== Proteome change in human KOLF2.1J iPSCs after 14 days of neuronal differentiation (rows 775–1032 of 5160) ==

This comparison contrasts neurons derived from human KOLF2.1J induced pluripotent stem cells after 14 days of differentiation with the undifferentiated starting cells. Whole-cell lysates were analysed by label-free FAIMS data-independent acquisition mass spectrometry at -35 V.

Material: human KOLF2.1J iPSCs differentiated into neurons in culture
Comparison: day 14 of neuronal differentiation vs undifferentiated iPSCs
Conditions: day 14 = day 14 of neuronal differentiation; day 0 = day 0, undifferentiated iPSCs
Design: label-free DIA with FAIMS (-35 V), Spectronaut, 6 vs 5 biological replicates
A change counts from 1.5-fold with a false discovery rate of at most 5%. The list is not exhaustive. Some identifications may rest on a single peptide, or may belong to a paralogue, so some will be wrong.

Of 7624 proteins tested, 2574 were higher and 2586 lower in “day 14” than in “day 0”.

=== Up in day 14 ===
Gene name	Protein	Fold	q
HECA	Headcase protein homolog	18×	0.009
HOMER3	Homer protein homolog 3	18×	6e-10
CELSR3	Cadherin EGF LAG seven-pass G-type receptor 3	18×	3e-09
KBTBD11	Kelch repeat and BTB domain-containing protein 11	18×	5e-10
MAP3K12	Mitogen-activated protein kinase kinase kinase 12	18×	9e-07
YWHAG	14-3-3 protein gamma	18×	2e-06
PPM1E	Protein phosphatase 1E	18×	3e-13
TJAP1	Tight junction-associated protein 1	18×	5e-10
CRMP1	Dihydropyrimidinase-related protein 1	18×	5e-15
SLC8A2	Sodium/calcium exchanger 2	18×	5e-09
RAB3A	Ras-related protein Rab-3A	18×	8e-14
PDE4B	3',5'-cyclic-AMP phosphodiesterase 4B	18×	9e-09
EEF1A2	Elongation factor 1-alpha 2	18×	2e-10
PGAP1	GPI inositol-deacylase	17×	9e-09
ACAP3	Arf-GAP with coiled-coil, ANK repeat and PH domain-containing protein 3	17×	0.008
FBXL16	F-box/LRR-repeat protein 16	17×	1e-08
TMEM143	Transmembrane protein 143	17×	0.009
MAST1	Microtubule-associated serine/threonine-protein kinase 1	17×	4e-09
SNPH	Syntaphilin	17×	8e-08
HID1	Protein HID1	17×	2e-09
RIMS3	Regulating synaptic membrane exocytosis protein 3	17×	3e-11
RBP1	Retinol-binding protein 1	17×	1e-12
EPHB1	Ephrin type-B receptor 1	17×	1e-13
TTLL7	Tubulin polyglutamylase TTLL7	17×	0.005
TSPAN18	Tetraspanin-18	16×	1e-09
SNX30	Sorting nexin-30	16×	2e-10
BHMT	Betaine--homocysteine S-methyltransferase 1	16×	0.0001
CLIP3	CAP-Gly domain-containing linker protein 3	16×	3e-07
INTS10	Integrator complex subunit 10	16×	0.001
ARHGAP11A	Rho GTPase-activating protein 11A	16×	0.002
PPP3CC	Serine/threonine-protein phosphatase 2B catalytic subunit gamma isoform	16×	7e-11
MAP1LC3B2/MAP1LC3B	Microtubule-associated protein 1 light chain 3 beta 2	16×	1e-08
EPHB2	Ephrin type-B receptor 2	15×	1e-12
CADM3	Cell adhesion molecule 3	15×	9e-10
SPTBN2	Spectrin beta chain, non-erythrocytic 2	15×	6e-13
STX12	Syntaxin-12	15×	4e-09
TMEM198	Transmembrane protein 198	15×	2e-09
PAK5	Serine/threonine-protein kinase PAK 5	15×	0.01
AFAP1	Actin filament-associated protein 1	15×	5e-11
TRIM2	Tripartite motif-containing protein 2	15×	2e-12
VPS37D	Vacuolar protein sorting-associated protein 37D	15×	0.001
ROBO2	Roundabout homolog 2	15×	1e-06
LANCL3	LanC-like protein 3	15×	0.0002
SYT11	Synaptotagmin-11	15×	9e-05
INHBE	Inhibin beta E chain	15×	3e-11
CD200	OX-2 membrane glycoprotein	15×	4e-09
CLIP2	CAP-Gly domain-containing linker protein 2	15×	2e-14
GEM/RRAD/REM2	GTP-binding protein GEM	14×	6e-09
CASKIN1	Caskin-1	14×	2e-05
PLXNA1	Plexin-A1	14×	4e-12
H2BC1	Histone H2B type 1-A	14×	5e-05
GSDME	Gasdermin-E	14×	1e-10
GNG2	Guanine nucleotide-binding protein G(I)/G(S)/G(O) subunit gamma-2	14×	2e-11
AGPAT1	1-acyl-sn-glycerol-3-phosphate acyltransferase alpha	14×	6e-08
TBC1D19	TBC1 domain family member 19	14×	0.007
ONECUT3	One cut domain family member 3	14×	6e-08
HECTD4	HECT domain E3 ubiquitin protein ligase 4	14×	5e-12
HPCA	Neuron-specific calcium-binding protein hippocalcin	14×	1e-06
MACROH2A2	Core histone macro-H2A.2	14×	2e-14
MAN2B2	Epididymis-specific alpha-mannosidase	14×	0.008
ALDH1L2	Mitochondrial 10-formyltetrahydrofolate dehydrogenase	14×	0.0002
PAFAH1B3	Platelet-activating factor acetylhydrolase IB subunit alpha1	14×	2e-06
TMOD1	Tropomodulin-1	14×	1e-06
CORO1A	Coronin-1A	14×	3e-13
GPRIN1	G protein-regulated inducer of neurite outgrowth 1	13×	2e-12
NOVA1	RNA-binding protein Nova-1	13×	5e-14
FAM210B	Protein FAM210B, mitochondrial	13×	1e-06
ITFG1	T-cell immunomodulatory protein	13×	1e-09
NRXN1	Neurexin-1	13×	1e-06
TUBB2A	Tubulin beta-2A chain	13×	4e-11
CADM2	Cell adhesion molecule 2	13×	5e-10
KALRN	Kalirin	13×	0.01
LRFN3	Leucine-rich repeat and fibronectin type-III domain-containing protein 3	13×	3e-06
AKR1C1	Aldo-keto reductase family 1 member C1	13×	1e-11
FAM241B	Protein FAM241B	13×	3e-05
CORO2B	Coronin-2B	13×	2e-08
ARHGAP27	Rho GTPase-activating protein 27	13×	0.0001
RAB33A	Ras-related protein Rab-33A	13×	2e-10
TRIM3	Tripartite motif-containing protein 3	13×	2e-14
TPD52L2	TPD52 like 2	13×	0.0001
DLGAP3	Disks large-associated protein 3	13×	7e-08
SERPINI1	Neuroserpin	13×	2e-08
ABCA3	Phospholipid-transporting ATPase ABCA3	13×	0.01
TUBB8	Tubulin beta-8 chain	13×	2e-10
GAREM2	GRB2-associated and regulator of MAPK protein 2	13×	4e-08
ITGA7	Integrin alpha-7	13×	8e-13
GDPD1	Lysophospholipase D GDPD1	13×	1e-12
CACNA2D1	Voltage-dependent calcium channel subunit alpha-2/delta-1	13×	2e-14
TBC1D24	TBC1 domain family member 24	13×	1e-12
PCBP3	Poly(rC)-binding protein 3	13×	2e-08
RAB9B	Ras-related protein Rab-9B	12×	3e-05
ALDH1A1	Aldehyde dehydrogenase 1A1	12×	6e-07
RAB6B	Ras-related protein Rab-6B	12×	5e-13
CNTNAP1	Contactin-associated protein 1	12×	3e-12
DYNLT3	Dynein light chain Tctex-type 3	12×	8e-07
CKB	Creatine kinase B-type	12×	2e-13
GFOD1	Glucose-fructose oxidoreductase domain-containing protein 1	12×	8e-07
NDRG1	Protein NDRG1	12×	8e-07
AP3B2	AP-3 complex subunit beta-2	12×	5e-13
DDAH2	Putative hydrolase DDAH2	11×	5e-10
PRKACA	cAMP-dependent protein kinase catalytic subunit alpha	11×	3e-14
SERPINB9	Serpin B9	11×	4e-13
RADIL	Ras-associating and dilute domain-containing protein	11×	0.01
HCN4	Potassium/sodium hyperpolarization-activated cyclic nucleotide-gated channel 4	11×	3e-10
GPD1L	Glycerol-3-phosphate dehydrogenase 1-like protein	11×	2e-06
IGSF3	Immunoglobulin superfamily member 3	11×	3e-12
RAI1	Retinoic acid-induced protein 1	11×	9e-09
SRGAP3	SLIT-ROBO Rho GTPase-activating protein 3	11×	8e-08
PAM16	Coronin	11×	2e-13
SCRN1	Secernin-1	11×	1e-14

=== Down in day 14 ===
Gene	Name	Fold	q
CCDC137	Coiled-coil domain-containing protein 137	9×	4e-10
HAT1	Histone acetyltransferase type B catalytic subunit	9×	7e-09
LMCD1	LIM and cysteine-rich domains protein 1	8.9×	2e-08
STYX	Serine/threonine/tyrosine-interacting protein	8.9×	1e-06
TYRO3	Tyrosine-protein kinase receptor TYRO3	8.9×	8e-09
KRI1	Protein KRI1 homolog	8.9×	2e-07
NOPCHAP1	NOP protein chaperone 1	8.8×	2e-10
FYCO1	FYVE and coiled-coil domain-containing protein 1	8.8×	0.03
CDH3	Cadherin-3	8.7×	4e-09
POLE3	DNA polymerase epsilon subunit 3	8.7×	6e-10
ZNF593	Zinc finger protein 593	8.7×	2e-09
TRHDE	Thyrotropin-releasing hormone-degrading ectoenzyme	8.7×	2e-11
ANXA3	Annexin A3	8.7×	2e-11
TSEN54	tRNA-splicing endonuclease subunit Sen54	8.7×	8e-08
POLE	DNA polymerase epsilon catalytic subunit A	8.7×	1e-05
RFC1	Replication factor C subunit 1	8.6×	8e-13
CNN2	Calponin-2	8.6×	6e-11
DNAJC21	DnaJ homolog subfamily C member 21	8.5×	0.0001
RACGAP1	Rac GTPase-activating protein 1	8.5×	2e-06
MYCN	N-myc proto-oncogene protein	8.4×	5e-05
DUSP6	Dual specificity protein phosphatase 6	8.4×	1e-05
IQGAP2	Ras GTPase-activating-like protein IQGAP2	8.3×	1e-13
EPB41L2	Band 4.1-like protein 2	8.3×	6e-13
MEX3C	RNA-binding E3 ubiquitin-protein ligase MEX3C	8.2×	4e-07
TOP3A	DNA topoisomerase 3-alpha	8.2×	8e-10
STAT3	Signal transducer and activator of transcription 3	8.2×	1e-09
HSD11B2	11-beta-hydroxysteroid dehydrogenase type 2	8.2×	7e-05
UBL5	Ubiquitin-like protein 5	8.1×	0.001
LUZP1	Leucine zipper protein 1	8.1×	2e-12
CHRNB2	Neuronal acetylcholine receptor subunit beta-2	8.1×	5e-07
HLA-C	HLA class I histocompatibility antigen, C alpha chain	8×	1e-05
BCCIP	BRCA2 and CDKN1A-interacting protein	8×	2e-09
DDX21	Nucleolar RNA helicase 2	8×	5e-12
HAUS6	HAUS augmin-like complex subunit 6	8×	2e-09
ZNHIT3	Zinc finger HIT domain-containing protein 3	8×	1e-11
LYAR	Cell growth-regulating nucleolar protein	8×	1e-08
DNMT1	DNA (cytosine-5)-methyltransferase 1	8×	1e-09
ANXA4	Annexin A4	7.9×	3e-08
GEMIN8	Gem-associated protein 8	7.8×	6e-06
CARMIL1	F-actin-uncapping protein LRRC16A	7.8×	9e-08
NUFIP1	FMR1-interacting protein NUFIP1	7.8×	4e-06
CAPG	Macrophage-capping protein	7.7×	4e-11
SAV1	Protein salvador homolog 1	7.7×	1e-06
PTBP1	Polypyrimidine tract-binding protein 1	7.6×	3e-13
TAGLN2	Transgelin-2	7.6×	2e-05
SMIM26	Small integral membrane protein 26	7.5×	3e-07
MTA3	Metastasis-associated protein MTA3	7.5×	3e-12
PLIN3	Perilipin-3	7.5×	2e-09
FBLIM1	Filamin-binding LIM protein 1	7.5×	2e-08
METTL16	RNA N(6)-adenosine-methyltransferase METTL16	7.5×	1e-10
FSTL1	Follistatin-related protein 1	7.5×	4e-08
UNC45B	Protein unc-45 homolog B	7.4×	4e-06
VPS13B	Intermembrane lipid transfer protein VPS13B	7.4×	1e-05
ZCCHC9	Zinc finger CCHC domain-containing protein 9	7.4×	6e-09
UACA	Uveal autoantigen with coiled-coil domains and ankyrin repeats	7.4×	3e-05
ORMDL2/ORMDL1	ORM1-like protein 2	7.4×	1e-06
CHPT1	Cholinephosphotransferase 1	7.3×	8e-08
HERC5	E3 ISG15--protein ligase HERC5	7.3×	0.0009
AHNAK	Neuroblast differentiation-associated protein AHNAK	7.3×	4e-07
LEFTY2/LEFTY1	Left-right determination factor 2	7.3×	5e-05
HYPK	Huntingtin-interacting protein K	7.3×	5e-05
CRELD2	Protein disulfide isomerase CRELD2	7.3×	0.003
POLD1	DNA polymerase delta catalytic subunit	7.3×	7e-11
NT5DC1	5'-nucleotidase domain-containing protein 1	7.3×	2e-12
LAMC1	Laminin subunit gamma-1	7.3×	1e-12
SPOUT1	28S rRNA (uridine-N(3))-methyltransferase	7.2×	1e-08
PCM1	Pericentriolar material 1	7.1×	1e-10
UBE2T	Ubiquitin-conjugating enzyme E2 T	7.1×	8e-09
SCAF11	Protein SCAF11	7.1×	9e-07
G3BP1	Ras GTPase-activating protein-binding protein 1	7.1×	4e-13
MAN2A1	Alpha-mannosidase 2	7.1×	4e-09
E2F6	Transcription factor E2F6	7.1×	3e-05
EIF1	Eukaryotic translation initiation factor 1	7×	0.0008
TSR1	Pre-rRNA-processing protein TSR1 homolog	7×	1e-09
EIF2AK4	eIF-2-alpha kinase GCN2	7×	2e-09
FKBP10	Peptidyl-prolyl cis-trans isomerase FKBP10	7×	5e-12
FAM83F	Protein FAM83F	7×	7e-05
RCC2	Protein RCC2	7×	7e-12
XRCC3	DNA repair protein XRCC3	7×	0.0001
ABHD4	(Lyso)-N-acylphosphatidylethanolamine lipase	6.9×	8e-07
RPL17	Large ribosomal subunit protein uL22	6.9×	1e-07
BAG3	BAG family molecular chaperone regulator 3	6.9×	0.0005
CTSC	Dipeptidyl peptidase 1	6.9×	6e-07
CTDSPL2	CTD small phosphatase-like protein 2	6.8×	7e-07
RNF213	E3 ubiquitin-protein ligase RNF213	6.8×	3e-08
SMC4	Structural maintenance of chromosomes protein 4	6.8×	3e-10
OPLAH	5-oxoprolinase	6.8×	1e-07
KIAA1671	Uncharacterized protein KIAA1671	6.8×	2e-06
BCOR	BCL-6 corepressor	6.7×	1e-09
AJUBA	LIM domain-containing protein ajuba	6.7×	0.004
AGTRAP	Type-1 angiotensin II receptor-associated protein	6.7×	6e-10
CFAP298	Cilia- and flagella-associated protein 298	6.7×	7e-07
CHDH	Choline dehydrogenase, mitochondrial	6.7×	3e-07
ZBTB9	Zinc finger and BTB domain-containing protein 9	6.7×	3e-06
LTV1	Protein LTV1 homolog	6.6×	2e-06
IPO4	Importin-4	6.6×	9e-12
WDR3	WD repeat-containing protein 3	6.6×	3e-09
NID1	Nidogen-1	6.6×	2e-05
HMOX1	Heme oxygenase 1	6.5×	0.01
PGAP6	Post-GPI attachment to proteins factor 6	6.5×	0.0002
PLEKHG3	Pleckstrin homology domain-containing family G member 3	6.5×	3e-08
MSH2	DNA mismatch repair protein Msh2	6.5×	2e-11
PGGHG	Protein-glucosylgalactosylhydroxylysine glucosidase	6.5×	0.0001
P3H1	Prolyl 3-hydroxylase 1	6.5×	1e-11
ACTN3	Alpha-actinin-3	6.5×	3e-06
MSH6	DNA mismatch repair protein Msh6	6.5×	2e-12
EHD4	EH domain-containing protein 4	6.5×	1e-10
ATP6V0A2	V-type proton ATPase 116 kDa subunit a 2	6.4×	5e-06
RAVER1	Ribonucleoprotein PTB-binding 1	6.4×	2e-06
ZC4H2	Zinc finger C4H2 domain-containing protein	6.4×	0.0002

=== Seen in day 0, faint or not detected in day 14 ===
Gene	Protein name	Replicates detected
KLF3	Krueppel-like factor 3	5/5
PKNOX1	Homeobox protein PKNOX1	5/5
PDLIM2	PDZ and LIM domain protein 2	5/5
ADPRH	ADP-ribosylhydrolase ARH1	5/5
FOXO4	Forkhead box protein O4	5/5
DSC2	Desmocollin-2	5/5
RAB3D	Ras-related protein Rab-3D	5/5
ERVH48-1	Suppressyn	5/5
PRSS8	Prostasin	5/5
ELL	RNA polymerase II elongation factor ELL	5/5
RHBDF2	Rhomboid 5 homolog 2	5/5
CPXM2	Inactive carboxypeptidase-like protein X2	5/5
CHST7	Carbohydrate sulfotransferase 7	5/5
ZNF625	Zinc finger protein 625	5/5
TMEM51	Transmembrane protein 51	5/5
FAM117A	Protein FAM117A	5/5
PODXL	Podocalyxin	5/5
ANXA1	Annexin A1	5/5
RAD51AP1	RAD51-associated protein 1	5/5
PKP2	Plakophilin-2	5/5
ACAP1	Arf-GAP with coiled-coil, ANK repeat and PH domain-containing protein 1	5/5
STK35	Serine/threonine-protein kinase 35	5/5
ELP4	Elongator complex protein 4	5/5
MFSD8	Major facilitator superfamily domain containing 8	5/5
GNG12	Guanine nucleotide-binding protein G(I)/G(S)/G(O) subunit gamma-12	5/5
CARD10	Caspase recruitment domain-containing protein 10	5/5
ETV4	ETS translocation variant 4	5/5
RNF4	E3 ubiquitin-protein ligase RNF4	5/5
CCS	Copper chaperone for superoxide dismutase	5/5
CDT1	DNA replication factor Cdt1	5/5
RIGI	Antiviral innate immune response receptor RIG-I	5/5
CENPO	Centromere protein O	5/5
ZNF90	Zinc finger protein 90	5/5
FOXH1	Forkhead box protein H1	5/5
TMA16	Translation machinery-associated protein 16	5/5
RBPMS2	RNA-binding protein with multiple splicing 2	5/5
ALAS1	5-aminolevulinate synthase, non-specific, mitochondrial	5/5
ZNF813	Zinc finger protein 813	5/5